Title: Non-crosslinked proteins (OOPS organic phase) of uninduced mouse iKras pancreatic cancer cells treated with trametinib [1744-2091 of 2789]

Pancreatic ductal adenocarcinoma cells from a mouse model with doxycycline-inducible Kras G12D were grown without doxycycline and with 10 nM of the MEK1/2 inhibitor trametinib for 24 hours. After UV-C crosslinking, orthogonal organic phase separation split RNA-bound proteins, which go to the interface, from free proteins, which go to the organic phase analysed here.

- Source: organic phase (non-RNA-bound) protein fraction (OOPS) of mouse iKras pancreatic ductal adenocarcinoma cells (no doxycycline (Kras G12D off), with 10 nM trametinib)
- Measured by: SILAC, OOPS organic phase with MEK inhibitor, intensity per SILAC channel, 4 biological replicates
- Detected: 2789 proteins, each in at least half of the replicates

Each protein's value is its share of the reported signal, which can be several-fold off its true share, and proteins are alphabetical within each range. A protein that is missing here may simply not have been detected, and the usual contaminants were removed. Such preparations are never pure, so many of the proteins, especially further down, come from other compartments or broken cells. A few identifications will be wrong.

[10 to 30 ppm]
Aatf (Protein AATF); Abhd14b (Putative protein-lysine deacylase ABHD14B); Abr (Active breakpoint cluster region-related protein); Actbl2 (Beta-actin-like protein 2); Acy1 (Aminoacylase-1); Adnp (Activity-dependent neuroprotector homeobox protein); Adss1 (Adenylosuccinate synthetase isozyme 1); Aim2 (Interferon-inducible protein AIM2); Aldh1l2 (Mitochondrial 10-formyltetrahydrofolate dehydrogenase); Aldh7a1 (Alpha-aminoadipic semialdehyde dehydrogenase); Alg2 (Alpha-1,3/1,6-mannosyltransferase ALG2); Ank3 (Ankyrin-3); Ankh (Mineralization regulator ANKH); Ano1 (Anoctamin-1); Ap1m1 (AP-1 complex subunit mu-1); Apoo (MICOS complex subunit Mic26); Aqr (RNA helicase aquarius).
Arf6 (ADP-ribosylation factor 6); Arfgef2 (Brefeldin A-inhibited guanine nucleotide-exchange protein 2); Ascc2 (Activating signal cointegrator 1 complex subunit 2); Atg5 (Autophagy protein 5); Bag3 (BAG family molecular chaperone regulator 3); Bcar1 (Breast cancer anti-estrogen resistance protein 1); Bcat2 (Branched-chain-amino-acid aminotransferase, mitochondrial); Bckdha (2-oxoisovalerate dehydrogenase subunit alpha, mitochondrial); Bckdhb (2-oxoisovalerate dehydrogenase subunit beta, mitochondrial); Bclaf1 (Bcl-2-associated transcription factor 1); Blvrb (Flavin reductase (NADPH)); Btf3l4 (Transcription factor BTF3 homolog 4); Bysl (Bystin); Casp6 (Caspase-6); Ccdc12 (Coiled-coil domain-containing protein 12); Cdc123 (Translation initiation factor eIF2 assembly protein); Celf2 (CUGBP Elav-like family member 2).
Chd1 (Chromodomain-helicase-DNA-binding protein 1); Chkb (Choline/ethanolamine kinase); Chp1 (Calcineurin B homologous protein 1); Clns1a (Methylosome subunit pICln); Clptm1 (Putative lipid scramblase CLPTM1); Cnot1 (CCR4-NOT transcription complex subunit 1); Coa3 (Cytochrome c oxidase assembly factor 3 homolog, mitochondrial); Cox7a2l (Cytochrome c oxidase subunit 7A2-like, mitochondrial); Cpsf2 (Cleavage and polyadenylation specificity factor subunit 2); Cpsf3 (Cleavage and polyadenylation specificity factor subunit 3); Crybg1 (Crystallin beta-gamma domain containing 1); Csnk2b (Casein kinase II subunit beta); Cstf3 (Cleavage stimulation factor subunit 3); Ctps2 (CTP synthase 2); Ctsz (Cathepsin Z); Cul5 (Cullin-5); Cwc15 (Spliceosome-associated protein CWC15 homolog).
Cyb5r1 (NADH-cytochrome b5 reductase 1); Cyp2s1 (Cytochrome P450 2S1); Dbn1 (Drebrin); Dctn3 (Dynactin subunit 3); Ddah2 (Putative hydrolase DDAH2); Ddx23 (Probable ATP-dependent RNA helicase DDX23); Ddx24 (ATP-dependent RNA helicase DDX24); Ddx27 (Probable ATP-dependent RNA helicase DDX27); Ddx42 (ATP-dependent RNA helicase DDX42); Dhrs7b (Dehydrogenase/reductase SDR family member 7B); Dhx38 (Pre-mRNA-splicing factor ATP-dependent RNA helicase PRP16); Dlg1 (Disks large homolog 1); Dlgap4 (Disks large-associated protein 4); Dnah1 (Dynein axonemal heavy chain 1); Dnajc7 (DnaJ homolog subfamily C member 7); Dnttip2 (Deoxynucleotidyltransferase terminal-interacting protein 2); Dock7 (Dedicator of cytokinesis protein 7).
Drap1 (Dr1-associated corepressor); E9Q4S2; Echdc2 (Enoyl-CoA hydratase domain-containing protein 2, mitochondrial); Eif2b4 (Translation initiation factor eIF2B subunit delta); Elmo1 (Engulfment and cell motility protein 1); Epn3 (Epsin-3); Erbin (Erbin); Ero1a (ERO1-like protein alpha); Etfdh (Electron transfer flavoprotein-ubiquinone oxidoreductase, mitochondrial); Exoc1 (Exocyst complex component 1); Exoc5 (Exocyst complex component 5); F6QH50; Fam162a (Protein FAM162A); Fam3c (Protein FAM3C); Fhod1 (FH1/FH2 domain-containing protein 1); Filip1l (Filamin A-interacting protein 1-like); Fkbp11 (Peptidyl-prolyl cis-trans isomerase FKBP11).
Fnbp1l (Formin-binding protein 1-like); Fnta (Protein farnesyltransferase/geranylgeranyltransferase type-1 subunit alpha); Fubp3 (Far upstream element (FUSE) binding protein 3); Fundc2 (FUN14 domain-containing protein 2); Galc (Galactocerebrosidase); Gale (UDP-glucose 4-epimerase); Gatad2b (Transcriptional repressor p66-beta); Gbf1 (Golgi-specific brefeldin A-resistance guanine nucleotide exchange factor 1); Gga1 (ADP-ribosylation factor-binding protein GGA1); Git1 (ARF GTPase-activating protein GIT1); Glb1/Glb1l (Beta-galactosidase); Glrx (Glutaredoxin-1); Gna11 (Guanine nucleotide-binding protein subunit alpha-11); Gna13 (Guanine nucleotide-binding protein subunit alpha-13); Gnai3 (Guanine nucleotide-binding protein G(i) subunit alpha-3); Golga2 (Golgin subfamily A member 2); Golga5 (Golgin subfamily A member 5).
Golim4 (Golgi integral membrane protein 4); Gorab (RAB6-interacting golgin); Gps1 (COP9 signalosome complex subunit 1); Grb7 (Growth factor receptor-bound protein 7); Grwd1 (Glutamate-rich WD repeat-containing protein 1); Gtf2b (Transcription initiation factor IIB); Gtf2f1 (General transcription factor IIF subunit 1); Gtf2f2 (General transcription factor IIF subunit 2); Gtpbp1 (GTP-binding protein 1); Gtpbp4 (GTP-binding protein 4); Guk1 (Guanylate kinase); H6pd (GDH/6PGL endoplasmic bifunctional protein); Hagh (Hydroxyacylglutathione hydrolase, mitochondrial); Heatr3 (HEAT repeat-containing protein 3); Heatr5b (HEAT repeat-containing protein 5B); Heca (Hdc homolog, cell cycle regulator); Hectd1 (E3 ubiquitin-protein ligase HECTD1).
Hexa (Beta-hexosaminidase subunit alpha); Hibadh (3-hydroxyisobutyrate dehydrogenase, mitochondrial); Hint2 (Adenosine 5'-monophosphoramidase HINT2); Hmg20a (High mobility group protein 20A); Hmgcl (Hydroxymethylglutaryl-CoA lyase, mitochondrial); Hs1bp3 (HCLS1-binding protein 3); Hsd17b11 (Estradiol 17-beta-dehydrogenase 11); Hspa13 (Heat shock 70 kDa protein 13); Ik (Protein Red); Ilf3 (Interleukin enhancer-binding factor 3); Ilkap (Integrin-linked kinase-associated serine/threonine phosphatase 2C); Ilvbl (2-hydroxyacyl-CoA lyase 2); Inf2 (Inverted formin-2); Inpp1 (Inositol polyphosphate 1-phosphatase); Ipo11 (Importin-11); Isg20 (Interferon-stimulated gene 20 kDa protein); Ivns1abp (Influenza virus NS1A-binding protein homolog).
Kif9 (Kinesin-like protein KIF9); Kpna6 (Importin subunit alpha-7); Larp4 (La-related protein 4); Lbr (Delta(14)-sterol reductase LBR); Lgalsl (Galectin-related protein); Luc7l (Putative RNA-binding protein Luc7-like 1); Mab21l4 (Protein mab-21-like 4); Map2k2 (Dual specificity mitogen-activated protein kinase kinase 2); Map2k4 (Dual specificity mitogen-activated protein kinase kinase 4); Marcks (Myristoylated alanine-rich C-kinase substrate); Mbd3 (Methyl-CpG-binding domain protein 3); Mccc1 (Methylcrotonoyl-CoA carboxylase subunit alpha, mitochondrial); Mccc2 (Methylcrotonoyl-CoA carboxylase beta chain, mitochondrial); Mcl1 (Induced myeloid leukemia cell differentiation protein Mcl-1 homolog); Mcts1/Mcts2 (Malignant T-cell-amplified sequence 1); Methig1 (Methyltransferase hypoxia inducible domain containing 1); Mettl1 (tRNA (guanine-N(7)-)-methyltransferase).
Mettl26 (Methyltransferase-like 26); Micu1 (Calcium uptake protein 1, mitochondrial); Mmut (Methylmalonyl-CoA mutase, mitochondrial); Mpi (Mannose-6-phosphate isomerase); Mrpl19 (Large ribosomal subunit protein bL19m); Mrpl21 (Large ribosomal subunit protein bL21m); Mrpl27 (Large ribosomal subunit protein bL27m); Mrpl33 (Large ribosomal subunit protein bL33m); Mrpl40 (Large ribosomal subunit protein mL40); Mrpl47 (Large ribosomal subunit protein uL29m); Mrpl9 (Large ribosomal subunit protein bL9m); Mrps17 (Small ribosomal subunit protein uS17m); Mrps2 (Small ribosomal subunit protein uS2m); Mrps31 (Small ribosomal subunit protein mS31); Mrps35 (Small ribosomal subunit protein mS35); Mrps5 (Small ribosomal subunit protein uS5m); Msh6 (DNA mismatch repair protein Msh6).
Mtnd5 (NADH-ubiquinone oxidoreductase chain 5); Myo1b (Unconventional myosin-Ib); Nbeal2 (Neurobeachin-like protein 2); Nckap1 (Nck-associated protein 1); Ndrg1 (Protein NDRG1); Nenf (Neudesin); Neu1 (Sialidase-1); Nhlrc2 (NHL repeat-containing protein 2); Nip7 (60S ribosome subunit biogenesis protein NIP7 homolog); Nipsnap1 (Protein NipSnap homolog 1); Nmral1 (NmrA-like family domain-containing protein 1); Nmt2 (Glycylpeptide N-tetradecanoyltransferase 2); Nol6 (Nucleolar protein 6); Nop16 (Nucleolar protein 16); Nosip (Nitric oxide synthase-interacting protein); Nploc4 (Nuclear protein localization protein 4 homolog); Nubp2 (Cytosolic Fe-S cluster assembly factor NUBP2).
Nucb2 (Nucleobindin-2); Nudcd3 (NudC domain-containing protein 3); Nudt9 (ADP-ribose pyrophosphatase, mitochondrial); Nup35 (Nucleoporin NUP35); Nup88 (Nuclear pore complex protein Nup88); Nup93 (Nuclear pore complex protein Nup93); Ociad2 (OCIA domain-containing protein 2); Odr4 (Protein odr-4 homolog); Otud6b (Deubiquitinase OTUD6B); Pak1 (Serine/threonine-protein kinase PAK 1); Parg (Poly(ADP-ribose) glycohydrolase); Parp4 (Protein mono-ADP-ribosyltransferase PARP4); Parva (Alpha-parvin); Pdcd4 (Programmed cell death protein 4); Pfdn4 (Prefoldin subunit 4); Pgm3 (Phosphoacetylglucosamine mutase); Phax (Phosphorylated adapter RNA export protein).
Pip4k2c (Phosphatidylinositol 5-phosphate 4-kinase type-2 gamma); Pmm2 (Phosphomannomutase 2); Pnkp (Bifunctional polynucleotide phosphatase/kinase); Pnpla6 (Patatin-like phospholipase domain-containing protein 6); Polr2d (DNA-directed RNA polymerase II subunit RPB4); Ppat (Amidophosphoribosyltransferase); Ppfibp1 (Liprin-beta-1); Ppp1r13l (RelA-associated inhibitor); Ppp1r18 (Phostensin); Ppp2r1b (Serine/threonine-protein phosphatase 2A 65 kDa regulatory subunit A beta isoform); Ppt1 (Palmitoyl-protein thioesterase 1); Pqbp1 (Polyglutamine-binding protein 1); Preb (Guanine nucleotide-exchange factor SEC12); Prkaca (cAMP-dependent protein kinase catalytic subunit alpha); Prkca (Protein kinase C alpha type); Prkci (Protein kinase C iota type); Prpf3 (U4/U6 small nuclear ribonucleoprotein Prp3).
Prpf40a (Pre-mRNA-processing factor 40 homolog A); Prpsap2 (Phosphoribosyl pyrophosphate synthase-associated protein 2); Psmd10 (26S proteasome non-ATPase regulatory subunit 10); Psmd9 (26S proteasome non-ATPase regulatory subunit 9); Pter (N-acetyltaurine hydrolase); Ptgr3 (Prostaglandin reductase-3); Ptpa (Serine/threonine-protein phosphatase 2A activator); Pwp1 (Periodic tryptophan protein 1 homolog); Pym1 (Partner of Y14 and mago); Q3TQI7 (Splicing factor C9orf78 homolog); Qrich1 (Transcriptional regulator QRICH1); Rab3gap1 (Rab3 GTPase-activating protein catalytic subunit); Rab3gap2 (RAB3 GTPase activating protein subunit 2); Rbm12 (RNA-binding protein 12); Rbm22 (Pre-mRNA-splicing factor RBM22); Rbm25 (RNA-binding protein 25); Rbm4 (RNA-binding protein 4).
Rbm7 (RNA-binding protein 7); Rbm8a (RNA-binding protein 8A); Rdh11 (Retinol dehydrogenase 11); Reep5 (Receptor expression-enhancing protein 5); Rela (Transcription factor p65); Rexo2 (Oligoribonuclease, mitochondrial); Rfc4 (Replication factor C subunit 4); Rfk (Riboflavin kinase); Rheb (GTP-binding protein Rheb); Rhob (Rho-related GTP-binding protein RhoB); Rhot1 (Mitochondrial Rho GTPase 1); Rin1 (Ras and Rab interactor 1); Rnaset2b (Ribonuclease T2); Rnf213 (E3 ubiquitin-protein ligase RNF213); RO60 (RNA-binding protein Ro60); Rpa1 (Replication protein A 70 kDa DNA-binding subunit); Rpl37a (Large ribosomal subunit protein eL43).
Rpp30 (Ribonuclease P protein subunit p30); Rraga (Ras-related GTP-binding protein A); Safb (Scaffold attachment factor B1); Sart1 (U4/U6.U5 tri-snRNP-associated protein 1); Sart3 (Spliceosome associated factor 3, U4/U6 recycling protein); Sco2 (Protein SCO2 homolog, mitochondrial); Scrn2 (Secernin-2); Scyl1 (N-terminal kinase-like protein); Selenoi (Ethanolaminephosphotransferase 1); Sephs1 (Selenide, water dikinase 1); Sf3b4 (Splicing factor 3B subunit 4); Shmt1 (Serine hydroxymethyltransferase, cytosolic); Sirt2 (NAD-dependent protein deacetylase sirtuin-2); Slc5a3 (Sodium/myo-inositol cotransporter); Slirp (SRA stem-loop-interacting RNA-binding protein, mitochondrial); Smarcc2 (SWI/SNF complex subunit SMARCC2); Smc3 (Structural maintenance of chromosomes protein 3).
Smchd1 (Structural maintenance of chromosomes flexible hinge domain-containing protein 1); Smpd3 (Sphingomyelin phosphodiesterase 3); Snap23 (Synaptosomal-associated protein 23); Snapin (SNARE-associated protein Snapin); Snx4 (Sorting nexin-4); Spag7 (Sperm-associated antigen 7); Spart (Spartin); Srp54 (Signal recognition particle subunit SRP54); Srpk1 (SRSF protein kinase 1); Srprb (Signal recognition particle receptor subunit beta); Srsf6 (Serine/arginine-rich splicing factor 6); Srsf9 (Serine/arginine-rich splicing factor 9); Stag2 (Cohesin subunit SA-2); Strn (Striatin); Stxbp1 (Syntaxin-binding protein 1); Sult1c2 (Sulfotransferase 1C2); Supt16h (FACT complex subunit SPT16).
Surf6 (Surfeit locus protein 6); Syne2 (Nesprin-2); Taok3 (Serine/threonine-protein kinase TAO3); Tbcd (Tubulin-specific chaperone D); Tbl3 (Transducin beta-like protein 3); Tgm2 (Protein-glutamine gamma-glutamyltransferase 2); Thumpd1 (THUMP domain-containing protein 1); Thumpd3 (tRNA (guanine(6)-N(2))-methyltransferase THUMP3); Tinagl1 (Tubulointerstitial nephritis antigen-like); Tmem214 (Transmembrane protein 214); Tmem43 (Transmembrane protein 43); Tmtc3 (Protein O-mannosyl-transferase TMTC3); Tomm40 (Mitochondrial import receptor subunit TOM40 homolog); Top1 (DNA topoisomerase 1); Top3b (DNA topoisomerase 3-beta-1); Tor1aip2 (Torsin-1A-interacting protein 2, isoform IFRG15); Tpm2 (Tropomyosin beta chain).
Tprkb (EKC/KEOPS complex subunit Tprkb); Trim25 (E3 ubiquitin/ISG15 ligase TRIM25); Tsg101 (Tumor susceptibility gene 101 protein); Tsnax (Translin-associated protein X); Tspo (Translocator protein); Ttc17 (Tetratricopeptide repeat protein 17); Ttn (Titin); Tubb4a (Tubulin beta-4A chain); Txndc9 (Thioredoxin domain-containing protein 9); Tyms (Thymidylate synthase); Uba5 (Ubiquitin-like modifier-activating enzyme 5); Ube2k (Ubiquitin-conjugating enzyme E2 K); Ublcp1 (Ubiquitin-like domain-containing CTD phosphatase 1); Ubxn6 (UBX domain-containing protein 6); Ufd1 (Ubiquitin recognition factor in ER-associated degradation protein 1); Unc45a (Protein unc-45 homolog A); Usp19 (Ubiquitin carboxyl-terminal hydrolase 19).
Usp4 (Ubiquitin carboxyl-terminal hydrolase 4); Usp7 (Ubiquitin carboxyl-terminal hydrolase 7); Utp18 (U3 small nucleolar RNA-associated protein 18 homolog); Vac14 (Protein VAC14 homolog); Vcam1 (Vascular cell adhesion protein 1); Vps26c (Vacuolar protein sorting-associated protein 26C); Vps29 (Vacuolar protein sorting-associated protein 29); Vps33a (Vacuolar protein sorting-associated protein 33A); Vps35l (VPS35 endosomal protein-sorting factor-like); Vps45 (Vacuolar protein sorting-associated protein 45); Vps51 (Vacuolar protein sorting-associated protein 51 homolog); Vwa8 (von Willebrand factor A domain-containing protein 8); Washc1 (WASH complex subunit 1); Washc4 (WASH complex subunit 4); Washc5 (WASH complex subunit 5); Wasl (Actin nucleation-promoting factor WASL); Wdr18 (WD repeat-containing protein 18).
Wdr5 (WD repeat-containing protein 5); Wdr77 (Methylosome protein WDR77); Xrcc5 (X-ray repair cross-complementing protein 5); Yme1l1 (ATP-dependent zinc metalloprotease YME1L1); Ythdf2 (YTH domain-containing family protein 2); Zc3h4 (Zinc finger CCCH domain-containing protein 4); Zfpl1 (Zinc finger protein-like 1); Znf326 (DBIRD complex subunit ZNF326).